== Coat protein complex II (COPII) component (OSJNBb0027B08.3) in Oryza sativa ==

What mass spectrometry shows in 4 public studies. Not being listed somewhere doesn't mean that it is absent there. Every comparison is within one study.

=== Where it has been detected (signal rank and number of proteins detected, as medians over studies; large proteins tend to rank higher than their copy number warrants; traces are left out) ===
seed | rank 1500 of 6000 (1 study)
leaf | rank 2800 of 7800 (3 studies, 1400 to 4100)
seedling | rank 2500 of 4200 (1 study)